Title: Proteome of human CRL-1620 brain cancer cells in Plasmax versus DMEM

CRL-1620 brain cancer cells were cultured either in Plasmax, a medium designed to reproduce human plasma nutrient and metabolite levels, or in DMEM, a commercial medium with high glucose and glutamine. Whole-cell proteomes were compared by label-free LC-MS/MS.

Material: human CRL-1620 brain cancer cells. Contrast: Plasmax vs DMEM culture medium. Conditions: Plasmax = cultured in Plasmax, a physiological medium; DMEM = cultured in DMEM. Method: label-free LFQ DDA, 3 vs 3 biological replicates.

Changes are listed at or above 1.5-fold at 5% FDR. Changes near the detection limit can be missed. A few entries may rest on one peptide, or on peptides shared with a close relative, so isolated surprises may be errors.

Of 2130 proteins tested, 106 were higher and 152 lower in “Plasmax” than in “DMEM”.

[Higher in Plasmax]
AKR1B1 (Aldo-keto reductase family 1 member B1): 12-fold, 3/3 agree; TUBA4A (Tubulin alpha-4A chain): 3.7-fold, 3/3 agree; ISG15 (Ubiquitin-like protein ISG15): 3.6-fold, 3/3 agree; PTMA (Prothymosin alpha): 3.5-fold, 3/3 agree; TMSB10 (Thymosin beta-10): 3.4-fold, 3/3 agree; TPM1 (Tropomyosin alpha-1 chain): 3.2-fold, 3/3 agree; SH3KBP1 (SH3 domain-containing kinase-binding protein 1): 2.7-fold, 3/3 agree; UAP1 (UDP-N-acetylhexosamine pyrophosphorylase): 2.5-fold, 3/3 agree; FSCN1 (Fascin): 2.5-fold, 3/3 agree; CYCS (Cytochrome c): 2.5-fold, 3/3 agree; COX17 (Cytochrome c oxidase copper chaperone): 2.5-fold, 3/3 agree; PTMS (Parathymosin): 2.4-fold, 3/3 agree; ANXA8L2: 2.4-fold, 3/3 agree; TGM2 (Protein-glutamine gamma-glutamyltransferase 2): 2.4-fold, 3/3 agree; LIMA1 (LIM domain and actin-binding protein 1): 2.4-fold, 3/3 agree; TXNRD1 (Thioredoxin reductase 1, cytoplasmic): 2.3-fold, 3/3 agree; TAGLN (Transgelin): 2.3-fold, 3/3 agree; YLPM1 (YLP motif-containing protein 1): 2.2-fold, 2/2 agree; AKAP2: 2.2-fold, 3/3 agree; NUCKS1 (Nuclear ubiquitous casein and cyclin-dependent kinase substrate 1): 2.2-fold, 3/3 agree; NAP1L4 (Nucleosome assembly protein 1-like 4): 2.1-fold, 3/3 agree; SF3B5 (Splicing factor 3B subunit 5): 2.1-fold, 3/3 agree.
PNP (Purine nucleoside phosphorylase): 2.1-fold, 3/3 agree; NOLC1 (Nucleolar and coiled-body phosphoprotein 1): 2.1-fold, 3/3 agree; PPIL3 (Peptidyl-prolyl cis-trans isomerase-like 3): 2-fold, 3/3 agree; MAT2A (S-adenosylmethionine synthase isoform type-2): 2-fold, 3/3 agree; SFN (14-3-3 protein sigma): 2-fold, 3/3 agree; TPMT (Thiopurine S-methyltransferase): 1.9-fold, 3/3 agree; FAU (Ubiquitin-like FUBI-ribosomal protein eS30 fusion protein): 1.9-fold, 3/3 agree; STAT1 (Signal transducer and activator of transcription 1-alpha/beta): 1.9-fold, 3/3 agree; ZYX (Zyxin): 1.9-fold, 3/3 agree; CD44 (CD44 antigen): 1.8-fold, 3/3 agree; TKT (Transketolase): 1.8-fold, 3/3 agree; AMPH (Amphiphysin): 1.8-fold, 3/3 agree; NT5E (5'-nucleotidase): 1.8-fold, 3/3 agree; TPI1 (Triosephosphate isomerase): 1.8-fold, 3/3 agree; VIM (Vimentin): 1.8-fold, 3/3 agree; CSRP1 (Cysteine and glycine-rich protein 1): 1.7-fold, 3/3 agree; PCNA (Proliferating cell nuclear antigen): 1.7-fold, 3/3 agree; BASP1 (Brain acid soluble protein 1): 1.7-fold, 3/3 agree; PPFIBP1 (Liprin-beta-1): 1.7-fold, 3/3 agree; PCMT1 (Protein-L-isoaspartate(D-aspartate) O-methyltransferase): 1.7-fold, 3/3 agree; SLC2A1 (Solute carrier family 2, facilitated glucose transporter member 1): 1.7-fold, 3/3 agree; LRRFIP1 (Leucine-rich repeat flightless-interacting protein 1): 1.7-fold, 3/3 agree.
HN1L: 1.7-fold, 3/3 agree; AAMP (Angio-associated migratory cell protein): 1.7-fold, 3/3 agree; PDLIM7 (PDZ and LIM domain protein 7): 1.6-fold, 3/3 agree; GSN (Gelsolin): 1.6-fold, 3/3 agree; ANP32B (Acidic leucine-rich nuclear phosphoprotein 32 family member B): 1.6-fold, 3/3 agree; DBI (Acyl-CoA-binding protein): 1.6-fold, 3/3 agree; YBX1 (Y-box-binding protein 1): 1.6-fold, 3/3 agree; PHGDH (D-3-phosphoglycerate dehydrogenase): 1.6-fold, 3/3 agree; ANXA1 (Annexin A1): 1.6-fold, 3/3 agree; GLS (Glutaminase kidney isoform, mitochondrial): 1.6-fold, 3/3 agree; MAT2B (Methionine adenosyltransferase 2 subunit beta): 1.6-fold, 3/3 agree; CPPED1 (Serine/threonine-protein phosphatase CPPED1): 1.6-fold, 3/3 agree; HPRT1 (Hypoxanthine-guanine phosphoribosyltransferase): 1.6-fold, 3/3 agree; SMNDC1 (Survival of motor neuron-related-splicing factor 30): 1.6-fold, 3/3 agree; ERP44 (Endoplasmic reticulum resident protein 44): 1.6-fold, 3/3 agree; MAGOH (Protein mago nashi homolog): 1.6-fold, 3/3 agree; CLTB (Clathrin light chain B): 1.6-fold, 3/3 agree; NPM1 (Nucleophosmin): 1.5-fold, 3/3 agree; TXNDC17 (Thioredoxin domain-containing protein 17): 1.5-fold, 3/3 agree; SARS: 1.5-fold, 3/3 agree; GLOD4 (Glyoxalase domain-containing protein 4): 1.5-fold, 3/3 agree; CMBL (Carboxymethylenebutenolidase homolog): 1.5-fold, 3/3 agree.
DOHH (Deoxyhypusine hydroxylase): 1.5-fold, 3/3 agree; CD59 (CD59 glycoprotein): 1.5-fold, 3/3 agree.

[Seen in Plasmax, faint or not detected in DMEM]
MAPK1IP1L (MAPK-interacting and spindle-stabilizing protein-like): 3/3 replicates; EIF4A2 (Eukaryotic initiation factor 4A-II): 3/3 replicates; ACAA2 (3-ketoacyl-CoA thiolase, mitochondrial): 3/3 replicates; PRPSAP1 (Phosphoribosyl pyrophosphate synthase-associated protein 1): 3/3 replicates; THUMPD1 (THUMP domain-containing protein 1): 3/3 replicates; PTX3 (Pentraxin-related protein PTX3): 3/3 replicates; GPX1 (Glutathione peroxidase 1): 3/3 replicates; CAPZA2 (F-actin-capping protein subunit alpha-2): 3/3 replicates; CD97: 3/3 replicates; OTUD6B (Deubiquitinase OTUD6B): 3/3 replicates; SCAF4 (SR-related and CTD-associated factor 4): 3/3 replicates; PRRC1 (Protein PRRC1): 3/3 replicates; COA6 (Cytochrome c oxidase assembly factor 6 homolog): 3/3 replicates; FHL2 (Four and a half LIM domains protein 2): 3/3 replicates; NEXN (Nexilin): 3/3 replicates; HEXIM1 (Protein HEXIM1): 3/3 replicates; DHRS7 (Dehydrogenase/reductase SDR family member 7): 3/3 replicates; DTX3L (E3 ubiquitin-protein ligase DTX3L): 3/3 replicates; AKR1C1 (Aldo-keto reductase family 1 member C1): 3/3 replicates; LEMD2 (LEM domain-containing protein 2): 3/3 replicates; PC (Pyruvate carboxylase, mitochondrial): 3/3 replicates; TRIAP1 (TP53-regulated inhibitor of apoptosis 1): 3/3 replicates; LIMCH1 (LIM and calponin homology domains-containing protein 1): 3/3 replicates; FAM136A (Protein FAM136A): 3/3 replicates; DDX58: 3/3 replicates.
WDR44 (WD repeat-containing protein 44): 3/3 replicates; CDC16 (Cell division cycle protein 16 homolog): 3/3 replicates; PCNP (PEST proteolytic signal-containing nuclear protein): 3/3 replicates; ANXA8 (Annexin A8): 3/3 replicates; RAB3GAP1 (Rab3 GTPase-activating protein catalytic subunit): 3/3 replicates; RAPH1 (Ras-associated and pleckstrin homology domains-containing protein 1): 3/3 replicates; SLC16A1 (Monocarboxylate transporter 1): 3/3 replicates; GIT2 (ARF GTPase-activating protein GIT2): 3/3 replicates; PRPF4B: 3/3 replicates; SELENOF (Selenoprotein F): 3/3 replicates; ZPR1 (Zinc finger protein ZPR1): 3/3 replicates; ZNF330 (Zinc finger protein 330): 3/3 replicates; MKI67 (Proliferation marker protein Ki-67): 3/3 replicates.

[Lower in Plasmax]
CLCC1 (Chloride channel CLIC-like protein 1): 41-fold, 2/2 agree; HEXA (Beta-hexosaminidase subunit alpha): 4.5-fold, 3/3 agree; STMN2 (Stathmin-2): 4.5-fold, 3/3 agree; CTSD (Cathepsin D): 4.1-fold, 3/3 agree; MME (Neprilysin): 4.1-fold, 3/3 agree; STOM (Stomatin): 3.7-fold, 3/3 agree; CREG1 (Protein CREG1): 3.3-fold, 3/3 agree; FTH1 (Ferritin heavy chain): 2.9-fold, 3/3 agree; CARS2 (Probable cysteine--tRNA ligase, mitochondrial): 2.9-fold, 2/2 agree.
LRP1 (Prolow-density lipoprotein receptor-related protein 1): 2.8-fold, 3/3 agree; ACADVL (Very long-chain specific acyl-CoA dehydrogenase, mitochondrial): 2.8-fold, 3/3 agree; TPP1 (Tripeptidyl-peptidase 1): 2.7-fold, 3/3 agree; CPA4 (Carboxypeptidase A4): 2.6-fold, 3/3 agree; DHCR7 (7-dehydrocholesterol reductase): 2.6-fold, 3/3 agree; QPRT (Nicotinate-nucleotide pyrophosphorylase [carboxylating]): 2.6-fold, 3/3 agree; BCLAF1 (Bcl-2-associated transcription factor 1): 2.6-fold, 2/2 agree; SIAE (Sialate O-acetylesterase): 2.5-fold, 2/2 agree; PLCD3 (1-phosphatidylinositol 4,5-bisphosphate phosphodiesterase delta-3): 2.5-fold, 3/3 agree.
LSS (Lanosterol synthase): 2.4-fold, 3/3 agree; CYB5B (Cytochrome b5 type B): 2.4-fold, 3/3 agree; CUL4B (Cullin-4B): 2.3-fold, 3/3 agree; GAA (Lysosomal alpha-glucosidase): 2.3-fold, 3/3 agree; ATP6V1E1 (V-type proton ATPase subunit E 1): 2.3-fold, 3/3 agree; FKBP1A (Peptidyl-prolyl cis-trans isomerase FKBP1A): 2.3-fold, 3/3 agree; CLU (Clusterin): 2.3-fold, 2/2 agree; ALDH3A2 (Aldehyde dehydrogenase family 3 member A2): 2.2-fold, 2/2 agree; FADS2 (Acyl-CoA 6-desaturase): 2.2-fold, 3/3 agree.
MSMO1 (Methylsterol monooxygenase 1): 2.2-fold, 2/2 agree; MT-ND4 (NADH-ubiquinone oxidoreductase chain 4): 2.2-fold, 3/3 agree; INF2 (Inverted formin-2): 2.1-fold, 3/3 agree; HMGCS1 (Hydroxymethylglutaryl-CoA synthase, cytoplasmic): 2.1-fold, 3/3 agree; DNASE2 (Deoxyribonuclease-2-alpha): 2.1-fold, 3/3 agree; VAT1 (Synaptic vesicle membrane protein VAT-1 homolog): 2.1-fold, 3/3 agree; COX7A2 (Cytochrome c oxidase subunit 7A2, mitochondrial): 2.1-fold, 3/3 agree; FKBP10 (Peptidyl-prolyl cis-trans isomerase FKBP10): 2.1-fold, 3/3 agree; MAN2B1 (Lysosomal alpha-mannosidase): 2-fold, 3/3 agree.
FIS1 (Mitochondrial fission 1 protein): 2-fold, 3/3 agree; MTCH2 (Mitochondrial carrier homolog 2): 2-fold, 3/3 agree; COL3A1 (Collagen alpha-1(III) chain): 2-fold, 2/2 agree; CAT (Catalase): 2-fold, 3/3 agree; DPP7 (Dipeptidyl peptidase 2): 1.9-fold, 3/3 agree; MT-ND2 (NADH-ubiquinone oxidoreductase chain 2): 1.9-fold, 3/3 agree; TM9SF2 (Transmembrane 9 superfamily member 2): 1.9-fold, 3/3 agree; TMEM14C (Transmembrane protein 14C): 1.9-fold, 3/3 agree; UBA7 (Ubiquitin-like modifier-activating enzyme 7): 1.9-fold, 2/2 agree.
COPG2 (Coatomer subunit gamma-2): 1.9-fold, 3/3 agree; PLD3 (5'-3' exonuclease PLD3): 1.9-fold, 3/3 agree; TNFAIP2 (Tumor necrosis factor alpha-induced protein 2): 1.9-fold, 3/3 agree; CDK6 (Cyclin-dependent kinase 6): 1.8-fold, 3/3 agree; TOM1 (Target of Myb1 membrane trafficking protein): 1.8-fold, 3/3 agree; DLD (Dihydrolipoyl dehydrogenase, mitochondrial): 1.8-fold, 3/3 agree; CFAP20 (Cilia- and flagella-associated protein 20): 1.8-fold, 2/2 agree; RNPEP (Aminopeptidase B): 1.8-fold, 3/3 agree; ANXA4 (Annexin A4): 1.8-fold, 3/3 agree.
PSAP (Prosaposin): 1.8-fold, 3/3 agree; LRSAM1 (E3 ubiquitin-protein ligase LRSAM1): 1.7-fold, 3/3 agree; HPCAL1 (Hippocalcin-like protein 1): 1.7-fold, 3/3 agree; CD9 (CD9 antigen): 1.7-fold, 3/3 agree; PRKDC (DNA-dependent protein kinase catalytic subunit): 1.7-fold, 3/3 agree; MT-CO2 (Cytochrome c oxidase subunit 2): 1.7-fold, 3/3 agree; NDUFA4 (Cytochrome c oxidase subunit NDUFA4): 1.7-fold, 3/3 agree; SCCPDH (Saccharopine dehydrogenase-like oxidoreductase): 1.7-fold, 2/2 agree; NCSTN (Nicastrin): 1.7-fold, 3/3 agree.
ATP6V1F (V-type proton ATPase subunit F): 1.7-fold, 3/3 agree; PIGT (GPI-anchor transamidase component PIGT): 1.7-fold, 3/3 agree; S100A3 (Protein S100-A3): 1.7-fold, 3/3 agree; SQSTM1 (Sequestosome-1): 1.7-fold, 3/3 agree; CNN2 (Calponin-2): 1.7-fold, 3/3 agree; PDHB (Pyruvate dehydrogenase E1 component subunit beta, mitochondrial): 1.7-fold, 3/3 agree; ERLIN2 (Erlin-2): 1.7-fold, 3/3 agree; WDR61: 1.6-fold, 3/3 agree; COPS7A (COP9 signalosome complex subunit 7a): 1.6-fold, 3/3 agree.
AKAP12 (A-kinase anchor protein 12): 1.6-fold, 3/3 agree; MTX2 (Metaxin-2): 1.6-fold, 3/3 agree; EHD2 (EH domain-containing protein 2): 1.6-fold, 3/3 agree; GNAI2 (Guanine nucleotide-binding protein G(i) subunit alpha-2): 1.6-fold, 3/3 agree; ANXA6 (Annexin A6): 1.6-fold, 3/3 agree; GBA: 1.6-fold, 3/3 agree; ADD1 (Alpha-adducin): 1.6-fold, 3/3 agree; NUMA1 (Nuclear mitotic apparatus protein 1): 1.6-fold, 3/3 agree; ACTR1B (Beta-centractin): 1.6-fold, 3/3 agree.
NNMT (Nicotinamide N-methyltransferase): 1.5-fold, 3/3 agree; ECHS1 (Enoyl-CoA hydratase, mitochondrial): 1.5-fold, 3/3 agree; NAGLU (Alpha-N-acetylglucosaminidase): 1.5-fold, 3/3 agree; BPNT1 (3'(2'),5'-bisphosphate nucleotidase 1): 1.5-fold, 3/3 agree; KRT18 (Keratin, type I cytoskeletal 18): 1.5-fold, 3/3 agree.

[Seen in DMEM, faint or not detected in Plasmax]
FAM98B (Protein FAM98B): 3/3 replicates; BSG (Basigin): 3/3 replicates; STARD9 (StAR-related lipid transfer protein 9): 3/3 replicates; UQCRC2 (Cytochrome b-c1 complex subunit 2, mitochondrial): 3/3 replicates; NEK10 (Serine/threonine-protein kinase Nek10): 3/3 replicates; CDC5L (Cell division cycle 5-like protein): 3/3 replicates; DYSF (Dysferlin): 3/3 replicates; BTF3L4 (Transcription factor BTF3 homolog 4): 3/3 replicates; UBXN4 (UBX domain-containing protein 4): 3/3 replicates; SPTLC1 (Serine palmitoyltransferase 1): 3/3 replicates; SDCBP (Syntenin-1): 3/3 replicates; FKBP8 (Peptidyl-prolyl cis-trans isomerase FKBP8): 3/3 replicates; GALE (UDP-glucose 4-epimerase): 3/3 replicates; CLPTM1 (Putative lipid scramblase CLPTM1): 3/3 replicates; LSM12 (Protein LSM12): 3/3 replicates; PDCD4 (Programmed cell death protein 4): 3/3 replicates; FUCA2 (Plasma alpha-L-fucosidase): 3/3 replicates; ADA (Adenosine deaminase): 3/3 replicates; JAGN1 (Protein jagunal homolog 1): 3/3 replicates; FNBP1L (Formin-binding protein 1-like): 3/3 replicates; GNAI3 (Guanine nucleotide-binding protein G(i) subunit alpha-3): 3/3 replicates.
PQBP1 (Polyglutamine-binding protein 1): 3/3 replicates; ADD2 (Beta-adducin): 3/3 replicates; GALNT7 (N-acetylgalactosaminyltransferase 7): 3/3 replicates; TIMM23B (Mitochondrial import inner membrane translocase subunit Tim23B): 3/3 replicates; SNRNP40 (U5 small nuclear ribonucleoprotein 40 kDa protein): 3/3 replicates; FAM49A: 3/3 replicates; RAB5A (Ras-related protein Rab-5A): 3/3 replicates; SPG20: 3/3 replicates; TTYH3 (Protein tweety homolog 3): 3/3 replicates; SLC27A1 (Long-chain fatty acid transport protein 1): 3/3 replicates; NDUFB4 (NADH dehydrogenase [ubiquinone] 1 beta subcomplex subunit 4): 3/3 replicates; SH3GLB1 (Endophilin-B1): 3/3 replicates; WFS1 (Wolframin): 3/3 replicates; IDUA (Alpha-L-iduronidase): 3/3 replicates; MTA2 (Metastasis-associated protein MTA2): 3/3 replicates; DCPS (m7GpppX diphosphatase): 3/3 replicates; TOP2A (DNA topoisomerase 2-alpha): 3/3 replicates; TCAF1 (TRPM8 channel-associated factor 1): 3/3 replicates; POLR2B (DNA-directed RNA polymerase II subunit RPB2): 3/3 replicates; AP1S1 (AP-1 complex subunit sigma-1A): 3/3 replicates; BCAM (Basal cell adhesion molecule): 3/3 replicates.
ATP6V1C1 (V-type proton ATPase subunit C 1): 3/3 replicates; AMPD2 (AMP deaminase 2): 3/3 replicates; GTPBP1 (GTP-binding protein 1): 3/3 replicates; CLN3 (Battenin): 3/3 replicates; MYO6 (Unconventional myosin-VI): 3/3 replicates; PIGU (GPI-anchor transamidase component PIGU): 3/3 replicates; NTMT1 (N-terminal Xaa-Pro-Lys N-methyltransferase 1): 3/3 replicates; LZTFL1 (Leucine zipper transcription factor-like protein 1): 3/3 replicates; MRPL10 (Large ribosomal subunit protein uL10m): 3/3 replicates; TCF25 (Ribosome quality control complex subunit TCF25): 3/3 replicates; NOSIP (Nitric oxide synthase-interacting protein): 3/3 replicates; SUCNR1 (Succinate receptor 1): 3/3 replicates; NELFA (Negative elongation factor A): 3/3 replicates; ARMC9 (LisH domain-containing protein ARMC9): 3/3 replicates; PITHD1 (PITH domain-containing protein 1): 3/3 replicates; ABHD12 (Lysophosphatidylserine lipase ABHD12): 3/3 replicates; TMED5 (Transmembrane emp24 domain-containing protein 5): 3/3 replicates; FCHO2 (F-BAR domain only protein 2): 3/3 replicates; POGZ (Pogo transposable element with ZNF domain): 3/3 replicates; DPCD (Protein DPCD): 3/3 replicates; ANO10 (Anoctamin-10): 3/3 replicates.
ATG7 (Ubiquitin-like modifier-activating enzyme ATG7): 3/3 replicates; DDX3Y (ATP-dependent RNA helicase DDX3Y): 3/3 replicates; TRIP12 (E3 ubiquitin-protein ligase TRIP12): 3/3 replicates.

In Plasmax, many lysosomal hydrolases and related proteins are lower, including cathepsin D, HEXA, TPP1, lysosomal alpha-glucosidase and CREG1. Several late cholesterol-synthesis enzymes are also lower (DHCR7, lanosterol synthase, MSMO1). Aldose reductase (AKR1B1) and actin-associated proteins such as tropomyosin-1, fascin, transgelin and thymosin beta-10 are higher.